# U4/U6 small nuclear ribonucleoprotein Prp3 (PRPF3), Sus scrofa

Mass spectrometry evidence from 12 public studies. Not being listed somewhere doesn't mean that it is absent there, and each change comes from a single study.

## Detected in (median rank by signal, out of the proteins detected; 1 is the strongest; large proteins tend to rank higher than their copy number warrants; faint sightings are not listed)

* granulosa cells — rank 760 of 4300 (1 study)
* peripheral blood mononuclear cells — rank 910 of 2800 (1 study)
* pancreatic ductal organoids — rank 2200 of 8300 (1 study)
* pancreas — rank 2300 of 6500 (2 studies, 2000 to 2500)
* ileum — rank 1800 of 3300 (1 study)
* lung — rank 2800 of 6100 (1 study)
* anterior pituitary cells — rank 3000 of 6400 (1 study)
* endometrium — rank 2700 of 5100 (1 study)
* lung — rank 2600 of 4600 (1 study)
* right ventricle — rank 2700 of 5000 (1 study)
* left ventricle — rank 2700 of 5000 (1 study)
* liver — rank 3100 of 5600 (1 study)
* right atrium — rank 3000 of 5200 (1 study)
* left atrium — rank 3100 of 5200 (1 study)